# H3-7 – Histone H3-7, Homo sapiens (entries 1 to 216 of 648)

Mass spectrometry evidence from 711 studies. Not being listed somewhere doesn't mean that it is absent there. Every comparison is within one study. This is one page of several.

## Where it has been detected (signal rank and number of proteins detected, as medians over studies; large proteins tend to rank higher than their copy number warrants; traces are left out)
  CD8+ CAR-T cells  #1 of 6400 (1 study)
  QBI-293 cells  #2 of 7000 (1 study)
  HMy2.C1R cells  #3 of 7700 (1 study)
  VL-17A cells  #3 of 6100 (1 study)
  CD4+ CAR-T cells  #3 of 5100 (1 study)
  meninges  #3 of 3100 (1 study)
  skin tumor  #4 of 3500 (2 studies, 1 to 6)
  kidney organoids  #4 of 4200 (1 study)
  choroid plexus organoids  #5 of 6300 (1 study)
  prostate cancer organoids  #6 of 7100 (1 study)
  bone marrow plasma cells  #5 of 3900 (1 study)
  iPSC-derived midbrain progenitor cells  #7 of 6700 (1 study)
  B cells  #5 of 2000 (1 study)
  naive B cells  #5 of 1800 (1 study)
  brain endothelial cells  #11 of 8500 (1 study)
  kidney endothelial cells  #11 of 8500 (1 study)
  colon organoids  #12 of 7500 (1 study)
  articular chondrocytes  #12 of 7200 (1 study)
  liver endothelial cells  #13 of 8400 (1 study)
  EBC-1 cells  #12 of 7100 (1 study)
  breast tumor  #10 of 4900 (3 studies, 2 to 290)
  lung alveoli  #6 of 1700 (1 study)
  HEK293T cells (Homo sapiens with Severe acute respiratory syndrome coronavirus 2)  #11 of 5200 (1 study)
  A375R cells  #12 of 5600 (1 study)
  midbrain organoids  #13 of 6300 (1 study)
  lung endothelial cells  #16 of 8500 (1 study)
  WaGa cells (Homo sapiens with Merkel cell polyomavirus)  #12 of 4000 (1 study)
  cardiac endothelial cells  #18 of 8400 (1 study)
  blood outgrowth endothelial cells  #18 of 8300 (1 study)
  skeletal muscle organoids  #6 of 920 (1 study)
  intestinal organoid monolayers (Homo sapiens with microbial community)  #16 of 6300 (1 study)
  colorectal adenoma  #16 of 5200 (2 studies, 14 to 18)
  oral squamous cell carcinoma  #15 of 4600 (1 study)
  EGI-1 cells  #17 of 5800 (1 study)
  lung airway cells  #9 of 1500 (1 study)
  MKL-1 cells (Homo sapiens with Merkel cell polyomavirus)  #15 of 3900 (1 study)
  middle temporal gyrus  #14 of 3200 (1 study)
  transplanted colon organoids  #17 of 4700 (1 study)
  mature scar  #10 of 1400 (1 study)
  patient-derived tumoroids  #23 of 6600 (1 study)
  thrombus  #14 of 2300 (1 study)
  sensorimotor cortex  #17 of 3200 (1 study)
  thyroid gland  #16 of 2800 (2 studies, 7 to 25)
  RCC4 cells  #26 of 6300 (1 study)
  colon goblet cells  #27 of 6800 (1 study)
  SW1463 cells  #31 of 8600 (1 study)
  umbilical vein endothelial cells  #18 of 2900 (3 studies, 13 to 640)
  iPSC-derived macrophages  #25 of 5300 (3 studies, 24 to 470)
  gastric tumor tissue immune cells  #15 of 1600 (1 study)
  intermediate monocytes  #24 of 4100 (1 study)
  blood  #24 of 3400 (1 study)
  CHP-212 cells  #19 of 1900 (1 study)
  trigeminal ganglion  #22 of 2300 (1 study)
  cardiac organoids  #34 of 5000 (2 studies, 9 to 58)
  Flp-In T-REx 293 cells  #46 of 8300 (1 study)
  CuFi-5 cells  #31 of 3700 (1 study)
  cerebral arteries  #11 of 430 (1 study)
  femoral artery  #33 of 3600 (1 study)
  endothelial colony forming cells  #52 of 8300 (1 study)
  Purkinje cells  #36 of 3400 (1 study)
  pancreatic β-like cell spheroids  #31 of 2400 (1 study)
  anterior lens capsule  #48 of 5500 (1 study)
  NCI-H660 cells  #64 of 9500 (1 study)
  pheochromocytoma cells  #42 of 3600 (1 study)
  skull  #46 of 4200 (2 studies, 29 to 62)
  QH cells  #44 of 3500 (1 study)
  PC-3 and PC-3M cells  #38 of 2600 (1 study)
  frontal lobe  #41 of 3000 (1 study)
  brain capillary  #15 of 390 (1 study)
  colon  #50 of 4300 (5 studies, 11 to 140)
  medulloblastoma  #69 of 8200 (1 study)
  AGS cells  #55 of 5200 (2 studies, 44 to 66)
  LS174T cells  #60 of 6000 (1 study)
  Huh7 cells  #67 of 7200 (5 studies, 1 to 200)
  vertebra bone marrow  #59 of 5400 (1 study)
  medulloblastoma tumor  #75 of 8300 (1 study)
  esophageal epithelium  #42 of 2500 (1 study)
  cardiac microtissue  #49 of 3300 (1 study)
  adrenal gland  #77 of 6900 (2 studies, 53 to 100)
  Huh7 cells (Homo sapiens with MERS coronavirus)  #77 of 6900 (1 study)
  high-grade glioma  #56 of 3500 (2 studies, 25 to 88)
  cardiac fibroblasts  #62 of 3900 (1 study)
  dental plaque (microbial community with Homo sapiens)  #50 of 2500 (1 study)
  hTERT RPE-1 cells  #89 of 7100 (3 studies, 41 to 4400)
  duodenum  #41 of 1500 (1 study)
  PEO1 cells  #87 of 6300 (1 study)
  pelvis  #85 of 5400 (1 study)
  OMM2.3 cells  #67 of 3300 (1 study)
  colorectal cancer organoid cells  #82 of 4700 (2 studies, 65 to 100)
  ovarian tumor  #110 of 8100 (2 studies, 82 to 140)
  low-density neutrophils  #69 of 3200 (1 study)
  interventricular septum  #90 of 5400 (1 study)
  iPSC-derived neurons  #84 of 4600 (3 studies, 43 to 480)
  CD8+ T cells  #52 of 1700 (4 studies, 5 to 92)
  Huh7 xenograft tumor (Homo sapiens with Mus musculus)  #83 of 4400 (1 study)
  brain parenchyma  #30 of 570 (1 study)
  T-REx-293 cells  #130 of 8900 (1 study)
  OV231 cells  #120 of 7200 (1 study)
  brainstem  #87 of 4000 (1 study)
  C3A cells  #82 of 3400 (1 study)
  colon cancer cells  #120 of 6100 (1 study)
  pancreatic ductal adenocarcinoma cells  #57 of 1400 (1 study)
  SK-BR-3 cells  #110 of 5600 (3 studies, 89 to 3400)
  22Rv1 cells  #100 of 4300 (6 studies, 35 to 1300)
  skin-derived mast cells  #98 of 4100 (1 study)
  monocytes  #86 of 3100 (2 studies, 7 to 160)
  IGROV1 cells  #110 of 5200 (1 study)
  LPS141 cells  #130 of 6600 (1 study)
  SH-SY5Y cells  #130 of 6800 (8 studies, middle half 70 to 210)
  gastric tumor stroma  #62 of 1500 (1 study)
  ACH-3P cells  #81 of 2600 (1 study)
  pelvis bone marrow  #120 of 5500 (1 study)
  MDA-MB-231 cells  #120 of 5100 (15 studies, middle half 81 to 780)
  prostate tumor orthograft (Homo sapiens with Mus musculus)  #89 of 3000 (1 study)
  small airway  #84 of 2600 (1 study)
  peripheral blood leukocytes  #100 of 4100 (1 study)
  HT-29 cells  #150 of 8300 (4 studies, 13 to 230)
  Burkitt lymphoma tumor  #120 of 4900 (1 study)
  vertebra  #130 of 5700 (1 study)
  brain  #120 of 4900 (4 studies, 33 to 3200)
  HepG2 cells  #150 of 7700 (13 studies, middle half 56 to 190)
  OE33 cells  #120 of 4600 (2 studies, 46 to 180)
  SK-HEP-1 cells  #100 of 3600 (1 study)
  Capan-2 cells  #120 of 4900 (1 study)
  AML cells  #140 of 6000 (3 studies, 8 to 410)
  vertebral bone marrow  #50 of 760 (1 study)
  blood neutrophils  #110 of 3900 (4 studies, 30 to 170)
  neutrophils  #97 of 2800 (3 studies, 47 to 260)
  ERα-CALUX cells  #130 of 4700 (1 study)
  BT40 cells  #130 of 4600 (1 study)
  neurons  #140 of 5800 (1 study)
  HEK293 cells  #160 of 6700 (22 studies, middle half 89 to 550)
  A375 cells  #150 of 5800 (7 studies, 5 to 2000)
  gastric tumor tissue  #77 of 1500 (1 study)
  CD4+ T cells  #130 of 4200 (3 studies, 39 to 280)
  SNU-387 cells  #160 of 6300 (2 studies)
  OVSAHO cells  #150 of 5000 (1 study)
  T cells  #140 of 4400 (5 studies, 2 to 270)
  stratum corneum  #130 of 3500 (1 study)
  SK-MEL-2 cells  #170 of 6600 (1 study)
  PNT1A cells  #160 of 5300 (1 study)
  MIA PaCa-2 cells  #170 of 6000 (4 studies, 34 to 1100)
  right atrial appendage  #140 of 3900 (1 study)
  MelJuso cells  #130 of 3400 (1 study)
  ES-2 cells  #150 of 4800 (1 study)
  JHOC-5 cells  #190 of 6900 (2 studies, 38 to 330)
  double-positive cells  #170 of 5800 (1 study)
  lung tumor  #130 of 3500 (3 studies, 22 to 140)
  monocyte-derived macrophages  #160 of 5000 (8 studies, middle half 98 to 430)
  LS1034 cells  #210 of 7900 (1 study)
  honeycomb cyst airway  #140 of 3500 (1 study)
  iPSC-derived microglia  #200 of 6700 (2 studies, 33 to 360)
  exocrine pancreas  #210 of 6700 (1 study)
  NCI-H2030 cells  #200 of 6200 (1 study)
  skull bone marrow  #180 of 4300 (1 study)
  thoracic aorta  #220 of 6800 (1 study)
  VCaP cells  #230 of 7100 (1 study)
  pericytes  #220 of 6500 (1 study)
  Jurkat cells  #200 of 5300 (6 studies, 100 to 1400)
  rectal cancer  #170 of 4000 (1 study)
  pancreas  #140 of 2600 (5 studies, 6 to 410)
  THP-1 cells  #220 of 6100 (9 studies, middle half 27 to 500)
  iPSC-derived astrocytes  #230 of 6900 (3 studies, 210 to 350)
  alveoli  #100 of 1400 (1 study)
  epithelium overlying fibroblastic foci  #140 of 2500 (1 study)
  dermal fibroblasts  #220 of 5900 (5 studies, 46 to 1800)
  pancreatic cancer cells  #220 of 6300 (3 studies, 48 to 390)
  neural progenitor cells  #220 of 5700 (3 studies, 210 to 240)
  heart  #200 of 4400 (3 studies, 66 to 210)
  colorectal tumor  #230 of 6100 (3 studies, 93 to 840)
  follicular fluid  #93 of 980 (1 study)
  MEG-01 cells  #260 of 7300 (2 studies, 130 to 380)
  HUVEC  #280 of 8500 (3 studies, 10 to 380)
  drain fluid  #120 of 1500 (1 study)
  pluripotent stem cell-derived neurons  #200 of 4100 (1 study)
  saliva (microbial community with Homo sapiens)  #110 of 1200 (2 studies, 97 to 120)
  NIH:OVCAR-3 cells  #220 of 4900 (1 study)
  synovial fluid  #69 of 490 (1 study)
  dentate gyrus  #220 of 4900 (1 study)
  BE(2)-C cells  #190 of 3500 (1 study)
  KURAMOCHI cells  #230 of 5100 (1 study)
  HaCaT cells  #200 of 3900 (5 studies, 130 to 610)
  fibroblastic foci  #150 of 2000 (2 studies, 14 to 280)
  head and neck squamous cell carcinoma tumor  #310 of 9200 (1 study)
  sputum  #150 of 2200 (2 studies, 130 to 180)
  metastatic tumor  #150 of 2100 (1 study)
  cortical neurons  #160 of 2200 (1 study)
  MM1 cells  #260 of 5600 (4 studies, 5 to 2200)
  temporal cortex  #230 of 4300 (1 study)
  A549 cells (Homo sapiens with Simian adenovirus Y25 with Severe acute respiratory syndrome coronavirus 2)  #280 of 6400 (1 study)
  HEK293T cells  #270 of 5700 (18 studies, middle half 170 to 1400)
  iPSC-derived endothelial cells  #290 of 6700 (1 study)
  A549 cells (Homo sapiens with Influenza B virus)  #260 of 5300 (1 study)
  LP-1 cells  #330 of 8100 (1 study)
  T-ALL cells  #250 of 4800 (2 studies, 210 to 290)
  HPAF-II cells  #260 of 4900 (1 study)
  SK-N-BE(2) cells  #280 of 5600 (1 study)
  ascending colon  #180 of 2300 (1 study)
  myocardium  #200 of 2800 (1 study)
  sperm  #200 of 2600 (5 studies, 39 to 440)
  HT-1080 cells  #360 of 8500 (2 studies, 200 to 520)
  peripheral blood mononuclear cells  #300 of 6100 (4 studies, 6 to 780)
  A549 cells (Homo sapiens with Influenza A virus)  #330 of 7100 (4 studies, 310 to 860)
  jejunal enteroids  #320 of 6700 (1 study)
  cerebral organoids  #270 of 4700 (4 studies, 150 to 1200)
  KGN cells  #270 of 4600 (2 studies, 110 to 430)
  intervertebral disc (Homo sapiens with Mycobacterium tuberculosis)  #150 of 1400 (1 study)
  primary hepatocytes  #300 of 5400 (2 studies, 140 to 450)
  MCF-7 cells  #340 of 6600 (14 studies, middle half 57 to 690)
  OPM-2 cells  #380 of 8100 (1 study)
  jejunal mucosa  #330 of 6400 (1 study)
  MCF10A cells  #360 of 7300 (4 studies, 220 to 890)
  epidermal keratinocytes  #240 of 3400 (2 studies, 45 to 440)
  hematopoietic stem cells  #250 of 3500 (1 study)
  HPNE cells  #300 of 4900 (1 study)
  cultured cancer cells  #390 of 8300 (1 study)